== ndufaf7 (Protein arginine methyltransferase NDUFAF7, mitochondrial) in Danio rerio [Q08BY0] ==

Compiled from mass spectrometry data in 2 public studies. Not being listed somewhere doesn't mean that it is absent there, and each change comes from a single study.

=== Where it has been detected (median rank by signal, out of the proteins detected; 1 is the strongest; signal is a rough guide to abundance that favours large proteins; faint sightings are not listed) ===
* ventricle	#2600 of 5000 (1 study)
* atrium	#2900 of 5300 (1 study)
* embryo	#5300 of 7700 (1 study)